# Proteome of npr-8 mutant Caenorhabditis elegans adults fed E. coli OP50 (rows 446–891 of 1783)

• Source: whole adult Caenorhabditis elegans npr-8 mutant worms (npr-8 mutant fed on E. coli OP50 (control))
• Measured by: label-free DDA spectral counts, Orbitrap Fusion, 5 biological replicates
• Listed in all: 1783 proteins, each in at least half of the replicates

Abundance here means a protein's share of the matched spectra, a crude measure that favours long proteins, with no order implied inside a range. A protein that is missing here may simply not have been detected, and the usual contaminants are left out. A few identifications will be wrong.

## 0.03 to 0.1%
• aagr-3, AAGR-3, isoform b
• abcf-1, ABC transporter domain-containing protein
• abcf-2, ABC transporter domain-containing protein
• acdh-11, Acyl-CoA dehydrogenase family member 11
• acdh-7, Medium-chain specific acyl-CoA dehydrogenase, mitochondrial
• acly-2, ATP-citrate synthase
• acs-1, ACS-1, isoform b
• acs-11, Fatty Acid CoA Synthetase family
• acs-19, Acetyl-coenzyme A synthetase
• act-2, Actin-2
• adsl-1, Adenylosuccinate lyase
• alh-10, Aldehyde dehydrogenase domain-containing protein
• alx-1, Apoptosis-linked gene 2-interacting protein X 1
• ampd-1, AMP deaminase
• ant-1.1, ANT-1.1, isoform a
• apb-1, AP complex subunit beta
• aprt-1, Adenine phosphoribosyltransferase
• ard-1, ARD-1, isoform a
• asp-3, Aspartic protease 3
• asp-4, Aspartic protease 4
• asp-6, Aspartic protease 6
• atp-4, ATP synthase-coupling factor 6, mitochondrial
• attf-2, AT hook Transcription Factor family
• atx-2, Ataxin-2 homolog
• B0395.3, Choline/carnitine acyltransferase domain-containing protein
• bckd-1b, 2-oxoisovalerate dehydrogenase subunit beta, mitochondrial
• bub-3, Mitotic checkpoint protein bub-3
• C02D5.4, Glutathione S-transferase omega
• C06A6.4, Aminoacylase-1
• C12D8.1, C12D8.1, isoform a
• C14C10.5, Proteasome activator complex subunit 4
• C29F5.1, START domain-containing protein
• C29F7.3, UMP-CMP kinase 1
• C35B1.5, Thioredoxin domain-containing protein
• C37C3.2, Eukaryotic translation initiation factor 5
• cah-4, CAH-4, isoform a
• cas-1, Adenylyl cyclase-associated protein
• cbl-1, CBL-1, isoform a
• ccg-1, Conserved Cysteine/Glycine domain protein
• cdc-37, Probable Hsp90 co-chaperone cdc37
• CELE_E04F6.8, Cuticle protein
• CELE_F11C1.5, F11C1.5, isoform d
• CELE_F20G2.2, DeHydrogenases, Short chain
• CELE_F33D11.10, RNA helicase
• CELE_F49E2.5, F49E2.5, isoform a
• CELE_F55H12.4, DB domain-containing protein
• CELE_H03A11.2, NLPC_P60 domain-containing protein
• CELE_K08D12.3, K08D12.3, isoform a
• CELE_M57.2, M57.2, isoform a
• CELE_R06C1.4, RRM domain-containing protein
• CELE_T04A8.7, T04A8.7, isoform a
• CELE_T09B4.8, Alanine--glyoxylate aminotransferase 2, mitochondrial
• CELE_Y102E9.2, tRNA (guanine-N(7)-)-methyltransferase non-catalytic subunit
• CELE_Y48G10A.1, S-formylglutathione hydrolase
• CELE_Y55F3AM.13, FH2 domain-containing protein
• CELE_Y57G11B.5, DUF19 domain-containing protein
• CELE_Y59A8B.10, Y59A8B.10, isoform a
• CELE_Y69A2AR.18, Y69A2AR.18, isoform a
• CELE_ZC416.6, ZC416.6, isoform a
• CELE_ZK418.9, ZK418.9, isoform a
• CELE_ZK829.7, Enoyl reductase (ER) domain-containing protein
• chdp-1, Calponin homology domain-containing protein
• clic-1, Clathrin light chain
• copd-1, Probable coatomer subunit delta
• cpi-1, Cystatin cpi-1
• cpn-1, CPN-1
• cpr-1, Gut-specific cysteine proteinase
• cpt-2, CPT-2, isoform a
• cpz-1, Cathepsin Z-1
• cri-3, Conserved regulator of innate immunity protein 3
• csr-1, CSR-1, isoform a
• cth-2, Putative cystathionine gamma-lyase 2
• ctl-1, Catalase-2
• cyc-2.1, Cytochrome c 2.1
• daf-22, Non-specific lipid-transfer protein-like 2
• dbt-1, Lipoamide acyltransferase component of branched-chain alpha-keto acid dehydrogenase complex, mitochondrial
• dct-18, DAF-16/FOXO Controlled, germline Tumor affecting
• dhs-12, NAD(P)-binding protein
• dhs-28, SCP2 domain-containing protein
• dim-1, Disorganized muscle protein 1
• dkc-1, Putative H/ACA ribonucleoprotein complex subunit 4
• dlc-1, Dynein light chain 1, cytoplasmic
• dnc-2, Probable dynactin subunit 2
• dnj-19, DNaJ domain (Prokaryotic heat shock protein)
• dohh-1, Deoxyhypusine hydroxylase
• dpf-4, Peptidase S9 prolyl oligopeptidase catalytic domain-containing protein
• dpy-30, Dosage compensation protein dpy-30
• dut-1, dUTP diphosphatase
• ech-7, Probable enoyl-CoA hydratase, mitochondrial
• eif-2beta, Eukaryotic translation initiation factor 2 subunit 2
• eif-3.D, Eukaryotic translation initiation factor 3 subunit D
• eif-3.E, Eukaryotic translation initiation factor 3 subunit E
• eif-3.H, Eukaryotic translation initiation factor 3 subunit H
• eif-3.I, Eukaryotic translation initiation factor 3 subunit I
• eif-3.j, Eukaryotic translation initiation factor 3 30 kDa subunit
• F08B12.4, Uncharacterized protein F08B12.4
• F37H8.5, GILT-like protein F37H8.5
• F54D5.7, Probable glutaryl-CoA dehydrogenase, mitochondrial
• F58F12.1, ATP synthase subunit delta, mitochondrial
• far-6, Fatty-acid and retinol-binding protein 1
• fars-1, phenylalanine--tRNA ligase
• fkb-1, Peptidyl-prolyl cis-trans isomerase
• frm-1, Moesin/ezrin/radixin homolog 1
• ftn-2, Ferritin
• gfat-2, glutamine--fructose-6-phosphate transaminase (isomerizing)
• gfm-1, Elongation factor G, mitochondrial
• gln-6, glutamine synthetase
• glrx-3, GLRX-3, isoform a
• gmps-1, Probable GMP synthase [glutamine-hydrolyzing]
• got-1.2, Aspartate aminotransferase, cytoplasmic
• got-2.1, Aspartate aminotransferase
• gsp-1, Serine/threonine-protein phosphatase PP1-alpha
• gspd-1, Glucose-6-phosphate 1-dehydrogenase
• gst-10, Glutathione S-transferase P 10
• gst-26, glutathione transferase
• gst-36, Probable glutathione S-transferase gst-36
• gst-7, Probable glutathione S-transferase 7
• gyf-1, GYF domain-containing protein gyf-1
• hadb-1, Probable 3-ketoacyl-CoA thiolase
• haly-1, Histidine ammonia-lyase
• him-4, Ig-like domain-containing protein
• hpo-29, N-alpha-acetyltransferase 16, NatA auxiliary subunit
• hrg-11.2, C-type LECtin
• hrg-11.3, C-type LECtin
• hrpa-1, Heterogeneous nuclear ribonucleoprotein A1
• hrpk-1, Heterogeneous nuclear ribonucleoprotein K homolog
• hsp-4, Endoplasmic reticulum chaperone BiP homolog
• hsr-9, Protein hsr-9
• idhb-1, Probable isocitrate dehydrogenase [NAD] subunit beta, mitochondrial
• idhg-1, Isocitrate dehydrogenase
• ifb-1, Intermediate filament protein ifb-1
• ife-3, Eukaryotic translation initiation factor 4E-3
• iffb-1, Eukaryotic translation initiation factor eIF5B
• ilys-5, ILYS-5, isoform a
• ima-2, Importin subunit alpha-2
• ima-3, Importin subunit alpha-3
• imb-1, Importin N-terminal domain-containing protein
• inos-1, Inositol-3-phosphate synthase
• irg-7, Protein irg-7
• lap-1, Leucine aminopeptidase 1
• larp-1, La-related protein 1
• ldh-1, L-lactate dehydrogenase
• let-92, Serine/threonine-protein phosphatase 2A catalytic subunit
• lin-40, LIN-40, isoform a
• ltah-1.1, Aminopeptidase ltah-1.1
• lys-4, LYSozyme
• maoc-1, MaoC-like domain-containing protein
• maph-1.2, Microtubule-associated protein futsch
• math-33, Ubiquitin carboxyl-terminal hydrolase 7
• mcm-2, DNA helicase
• mcm-5, DNA replication licensing factor mcm-5
• mcm-7, DNA helicase
• mlc-1, Myosin regulatory light chain 1
• mua-6, Intermediate filament protein ifa-2
• mup-2, Troponin T
• nmt-1, Probable glycylpeptide N-tetradecanoyltransferase
• npp-21, TPR_MLP1_2 domain-containing protein
• nsph-3.2, Nematode Specific Peptide family
• nud-1, Nuclear migration protein nudC
• ogdh-2, Probable 2-oxoadipate dehydrogenase complex component E1 homolog
• pah-1, Phenylalanine-4-hydroxylase
• paic-1, Probable multifunctional protein ADE2
• pas-7, Proteasome subunit alpha type-3
• pbs-3, Proteasome subunit beta type-3
• pbs-4, Proteasome subunit beta type-2
• pbs-5, Proteasome subunit pbs-5
• pbs-7, Proteasome subunit beta
• pfd-2, Prefoldin subunit 2
• pfd-3, Probable prefoldin subunit 3
• pfd-5, Probable prefoldin subunit 5
• pfkb-1.1, PFKB-1.1, isoform b
• plst-1, PLST-1, isoform a
• pmt-1, Phosphoethanolamine N-methyltransferase 1
• ppm-1.A, Protein phosphatase ppm-1.A
• pptr-1, Serine/threonine-protein phosphatase 2A regulatory subunit pptr-1
• pqn-59, Prion-like (glutamine/asparagine-rich) domain bearing protein pqn-59
• prdx-6, Thioredoxin domain-containing protein
• prp-19, Pre-mRNA-processing factor 19
• prp-8, Pre-mRNA-splicing factor 8 homolog
• prps-1, ribose-phosphate diphosphokinase
• prx-19, Putative peroxisomal biogenesis factor 19
• pyk-2, Pyruvate kinase
• R102.4, Uncharacterized protein R102.4
• rad-23, UV excision repair protein RAD23
• ran-4, Probable nuclear transport factor 2
• rmd-1, Regulator of microtubule dynamics protein 1
• rnr-2, Ribonucleoside-diphosphate reductase small chain
• rpa-1, Probable replication factor A 73 kDa subunit
• rpl-14, Large ribosomal subunit protein eL14
• rpl-26, Large ribosomal subunit protein uL24
• rpl-30, RPL-30, isoform a
• rpl-32, RPL-32, isoform a
• rpl-34, Large ribosomal subunit protein eL34
• rpl-36, Large ribosomal subunit protein eL36
• rpl-36A, Large ribosomal subunit protein eL42
• rpl-38, Large ribosomal subunit protein eL38
• rplp-1, Large ribosomal subunit protein P1
• rpn-13, Proteasomal ubiquitin receptor ADRM1 homolog
• rpn-9, 26S proteasome non-ATPase regulatory subunit 13
• rps-25, Small ribosomal subunit protein eS25
• rps-26, Small ribosomal subunit protein eS26
• rps-27A, Ubiquitin-like protein 1-ribosomal protein eS31 fusion protein
• rps-28, Small ribosomal subunit protein eS28
• sams-3, Probable S-adenosylmethionine synthase 3
• skpo-1, Peroxidase skpo-1
• snr-4, Probable small nuclear ribonucleoprotein Sm D2
• sod-2, Superoxide dismutase [Mn] 1, mitochondrial
• spp-10, SPP-10, isoform b
• sqd-1, SQD-1, isoform a
• sucg-1, Succinate--CoA ligase [GDP-forming] subunit beta, mitochondrial
• sucl-2, Succinate--CoA ligase [ADP/GDP-forming] subunit alpha, mitochondrial
• sur-5, Acetoacetyl-CoA synthetase
• T20B12.7, Anamorsin homolog
• T22D1.3, Inosine-5'-monophosphate dehydrogenase
• T28D9.1, Uncharacterized protein T28D9.1
• tba-1, TBA-1, isoform b
• tbh-1, Tyramine beta-hydroxylase
• tnt-2, TNT-2, isoform a
• tth-1, Thymosin beta
• ttn-1, Titin homolog
• ttr-51, Transthyretin-like family protein
• txl-1, Thioredoxin-like protein
• uaf-1, Splicing factor U2AF 65 kDa subunit
• uba-2, SUMO-activating enzyme subunit uba-2
• ubc-9, SUMO-conjugating enzyme UBC9
• ubq-2, Ubiquitin-ribosomal protein eL40 fusion protein
• ubxn-1, UBX domain-containing protein 1
• ufd-3, Ubiquitin fusion degradation protein 3 homolog
• ule-2, Uterine Lumin Expressed/locailized
• ule-3, Uterine Lumin Expressed/locailized
• umps-1, Uridine 5'-monophosphate synthase
• unc-60, Actin-depolymerizing factor 2, isoform c
• unc-78, Actin-interacting protein 1
• vha-14, V-type proton ATPase subunit D
• W03F9.1, Zinc finger protein ZPR1 homolog
• xpo-1, XPO-1, isoform a
• xpo-2, XPO-2, isoform a
• Y37D8A.2, Putative phospholipase B-like 1
• zig-12, Ig-like domain-containing protein
• ZK632.4, Probable mannose-6-phosphate isomerase

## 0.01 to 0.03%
• abcf-3, ABC transporter domain-containing protein
• acbp-3, Acyl-CoA-binding protein homolog 3
• alh-13, Probable delta-1-pyrroline-5-carboxylate synthase
• alh-7, ALH-7, isoform a
• alp-1, PDZ and LIM domain protein Zasp
• aos-1, SUMO-activating enzyme subunit aos-1
• arf-1, ADP-ribosylation factor 1-like 2
• arf-3, ADP-ribosylation factor related (20.5 kD) (Arf-3)
• arx-1, Actin-related protein 3
• arx-2, Actin-related protein 2
• asb-2, ATP synthase F(0) complex subunit B2, mitochondrial
• asp-5, Peptidase A1 domain-containing protein
• ath-1, ATH-1, isoform b
• atp-3, Oligomycin sensitivity conferral protein
• atp-5, ATP synthase subunit d, mitochondrial
• ben-1, Tubulin beta chain
• bpnt-1, 3'(2'),5'-bisphosphate nucleotidase 1
• C01B10.3, Endonuclease/exonuclease/phosphatase family protein
• C30G12.2, DeHydrogenases, Short chain
• C34C12.8, GrpE protein homolog, mitochondrial
• cap-1, F-actin-capping protein subunit alpha
• cbs-1, Cystathionine beta-synthase cbs-1
• cdap-2, SH3 domain-containing protein
• CELE_D1054.8, DeHydrogenases, Short chain
• CELE_D1086.6, DUF19 domain-containing protein
• CELE_F17A9.4, NADH:flavin oxidoreductase/NADH oxidase N-terminal domain-containing protein
• CELE_F21C10.9, N-acetyltransferase domain-containing protein
• CELE_F32D8.12, D-lactate dehydrogenase (cytochrome)
• CELE_F48E8.3, fumarate reductase (NADH)
• CELE_F52B5.2, Protein kinase domain-containing protein
• CELE_F53F1.3, NADP-dependent oxidoreductase domain-containing protein
• CELE_F55B11.3, DUF19 domain-containing protein
• CELE_K02D7.1, Purine nucleoside phosphorylase
• CELE_K09E2.3, DUF1513 domain-containing protein
• CELE_K11D12.13, BPTI/Kunitz inhibitor domain-containing protein
• CELE_M106.3, Prostaglandin reductase 2
• CELE_M142.5, AD domain-containing protein
• CELE_R05H5.3, protein-disulfide reductase
• CELE_R151.7, R151.7, isoform a
• CELE_T14G8.3, T14G8.3, isoform a
• CELE_T24C12.3, Carbohydrate kinase PfkB domain-containing protein
• CELE_T24H7.2, Hypoxia up-regulated protein 1
• CELE_T25B9.1, Aminotransferase class I/classII large domain-containing protein
• CELE_W01D2.1, Ribosomal protein L37
• CELE_W04G3.5, W04G3.5, isoform b
• CELE_Y105C5B.5, Y105C5B.5, isoform a
• CELE_Y25C1A.13, Delta(3,5)-Delta(2,4)-dienoyl-CoA isomerase, mitochondrial
• CELE_Y47G6A.33, C6 domain-containing protein
• CELE_Y53G8AR.6, SAP domain-containing protein
• CELE_Y69H2.3, Y69H2.3, isoform e
• CELE_Y71G12B.10, hydroxymethylglutaryl-CoA lyase
• CELE_ZK1307.8, Glucosidase 2 subunit beta
• cht-3, Chitinase-like protein C25A8.4
• clec-87, C-type lectin domain-containing protein 87
• clp-1, Calpain clp-1
• cpn-4, Calponin-homology (CH) domain-containing protein
• cpr-4, Cathepsin B-like cysteine proteinase 4
• cpr-9, Peptidase C1A papain C-terminal domain-containing protein
• cra-1, N-terminal acetyltransferase B complex subunit NAA25 homolog
• csn-4, COP9 signalosome complex subunit 4
• cuc-1, Copper transport protein ATOX1
• cyn-1, Peptidyl-prolyl cis-trans isomerase 1
• cysl-1, Cysteine synthase 1
• cysl-3, Cysteine synthase 3
• czw-1, Centromere/kinetochore protein zw10 homolog
• ddp-1, Mitochondrial import inner membrane translocase subunit Tim8
• ddx-15, Pre-mRNA-splicing factor ATP-dependent RNA helicase ddx-15
• ddx-17, DDX-17, isoform a
• djr-1.1, Glutathione-independent glyoxalase DJR-1.1
• dli-1, Dynein light intermediate chain
• dnj-11, DnaJ homolog subfamily C member 2
• dpf-3, DPF-3, isoform a
• dss-1, Probable 26S proteasome complex subunit dss-1
• ebp-1, Microtubule End Binding Protein
• ech-5, Enoyl-CoA hydratase, mitochondrial
• eftu-2, Tr-type G domain-containing protein
• egl-4, cGMP-dependent protein kinase egl-4
• eif-2A, Eukaryotic translation initiation factor 2A
• eif-3.F, Eukaryotic translation initiation factor 3 subunit F
• eif-3.G, Eukaryotic translation initiation factor 3 subunit G
• eif-3.K, Eukaryotic translation initiation factor 3 subunit K
• eif-6, Eukaryotic translation initiation factor 6
• epi-1, Laminin-like protein epi-1
• erfa-1, Eukaryotic peptide chain release factor subunit 1
• F09B12.3, Putative phospholipase B-like 2
• F13E6.1, Uncharacterized protein F13E6.1
• F26H9.5, Probable phosphoserine aminotransferase
• F37F2.2, Probable signal recognition particle 19 kDa protein
• F40A3.3, Phosphatidylethanolamine-binding protein homolog F40A3.3
• F52B11.2, Probable phosphomannomutase
• fau-1, Ubiquitin-like domain-containing protein
• gcs-1, Glutamate--cysteine ligase
• glh-4, ATP-dependent RNA helicase glh-4
• glrx-10, Glutaredoxin-1
• gpd-4, Glyceraldehyde-3-phosphate dehydrogenase 4
• grd-5, Ground-like domain-containing protein
• gsk-3, Glycogen synthase kinase-3
• gss-1, Glutathione synthetase
• gst-27, glutathione transferase
• gst-4, Glutathione S-transferase 4
• gst-5, Probable glutathione S-transferase 5
• gyg-1, Glycogenin-1
• hacd-1, 3-hydroxyacyl-CoA dehydrogenase
• hda-1, Histone deacetylase 1
• heh-1, Putative protein heh-1
• hmg-1.1, HMG box domain-containing protein
• ife-1, Eukaryotic translation initiation factor 4E-1
• K12H4.7, Putative serine protease K12H4.7
• kin-19, Casein kinase I isoform alpha
• kin-2, cAMP-dependent protein kinase regulatory subunit
• kin-3, Casein kinase II subunit alpha
• lbp-3, Fatty acid-binding protein homolog 3
• lec-2, LEC-2, isoform a
• lec-9, Galectin
• lin-53, Probable histone-binding protein lin-53
• lsm-3, LSM-3, isoform a
• lst-3, LST-3, isoform c
• manf-1, Mesencephalic astrocyte-derived neurotrophic factor homolog
• mce-1, Methylmalonyl-CoA epimerase, mitochondrial
• mcm-6, DNA replication licensing factor mcm-6
• mlc-2, Myosin regulatory light chain 2
• mlc-5, Myosin-2 essential light chain
• mlp-1, MLP-1, isoform b
• mmaa-1, Methylmalonic aciduria type A homolog, mitochondrial
• mog-2, Probable U2 small nuclear ribonucleoprotein A'
• mpst-3, MPST-3, isoform b
• mrps-2, Small ribosomal subunit protein uS2m
• mtl-2, Metallothionein-2
• ned-8, Ubiquitin-like protein NEDD8
• nkat-3, Kynurenine--oxoglutarate transaminase
• nlt-1, Non-specific lipid-transfer protein-like 1
• nubp-1, Cytosolic Fe-S cluster assembly factor NUBP1 homolog
• osm-11, Notch ligand osm-11
• pbs-1, Proteasome subunit beta type
• pbs-6, Proteasome subunit beta type-1
• perm-4, PERMeable eggshell
• pfd-1, Probable prefoldin subunit 1
• pfn-2, Profilin-2
• pfn-3, Profilin-3
• pho-14, Histidine acid phosphatase
• pid-3, Protein pid-3
• plin-1, Perilipin-1 homolog
• plp-1, Transcriptional activator plp-1
• ppm-1.G, Protein phosphatase ppm-1.G
• ppm-2, Probable protein phosphatase 2C T23F11.1
• pqn-27, PQN-27, isoform a
• psme-3, Proteasome activator complex subunit 3
• pycr-1, Pyrroline-5-carboxylate reductase
• R12E2.11, Orotate phosphoribosyltransferase
• rab-1, Rab-1
• rab-11.1, Ras-related protein rab-11.1
• ran-2, Ran GTPase-activating protein 2
• rips-1, Methyltransferase domain-containing protein
• rpa-2, Replication protein A C-terminal domain-containing protein
• rpb-5, DNA-directed RNA polymerases I, II, and III subunit RPABC1
• rpl-23A.2, Large ribosomal subunit protein uL23B
• rpl-31, Large ribosomal subunit protein eL31
• rpn-10, 26S proteasome non-ATPase regulatory subunit 4
• rpn-12, 26S proteasome non-ATPase regulatory subunit 8
• rps-27, Small ribosomal subunit protein eS27
• ruvb-1, RuvB-like 1
• ruvb-2, RuvB-like 2
• sart-3, Spliceosome associated factor 3, U4/U6 recycling protein
• sftb-1, Splicing factor 3B subunit 1 domain-containing protein
• skr-1, Skp1-related protein
• snr-2, Probable small nuclear ribonucleoprotein-associated protein B
• snr-3, Probable small nuclear ribonucleoprotein Sm D1
• snr-7, Probable small nuclear ribonucleoprotein G
• snrp-200, U5 small nuclear ribonucleoprotein 200 kDa helicase
• snu-13, Small nuclear ribonucleoprotein associated homolog 13
• spds-1, SPDS-1, isoform b
• srpa-68, Signal recognition particle subunit SRP68
• srpa-72, Signal recognition particle subunit SRP72
• swm-1, Serine protease inhibitor swm-1
• swsn-1, SWI/SNF complex subunit SMARCC2
• szy-2, Protein phosphatase inhibitor 2
• tba-4, Tubulin alpha chain
• tba-7, Tubulin alpha chain
• tbcb-1, Tubulin-specific chaperone B
• teg-4, Splicing factor 3B subunit 3
• tfg-1, Protein tfg-1
• tin-13, Mitochondrial import inner membrane translocase subunit tim-13
• top-2, DNA topoisomerase 2 top-2
• tppp-1, Tubulin polymerization-promoting protein homolog
• try-14, Peptidase S1 domain-containing protein
• tsfm-1, Elongation factor Ts, mitochondrial
• ttll-12, Tubulin--tyrosine ligase-like protein 12
• ttr-31, Transthyretin-like family protein
• ttr-35, Transthyretin-like family protein
• ttr-36, Transthyretin-like family protein
• ttr-45, Transthyretin-like family protein
• ttx-7, Inositol monophosphatase ttx-7
• ubc-13, Ubiquitin-conjugating enzyme E2 13
• ubc-18, Ubiquitin-conjugating enzyme E2 ubc-18
• ubh-4, Ubiquitin carboxyl-terminal hydrolase ubh-4
• ubxn-3, UBX domain-containing protein 3
• ucr-1, Cytochrome b-c1 complex subunit 1, mitochondrial
• uggt-1, UDP-Glucose Glycoprotein glucosylTransferase
• vbh-1, VBH-1, isoform b
• wago-4, Argonaute protein wago-4
• Y51H4A.7, Probable urocanate hydratase
• Y52B11A.8, Phospholipase A2-like protein Y52B11A.8
• Y57G11C.3, Putative 6-phosphogluconolactonase
• ZK1073.1, Uncharacterized protein ZK1073.1
• ztf-7, Zinc finger protein ztf-7
• zwl-1, Protein zwilch homolog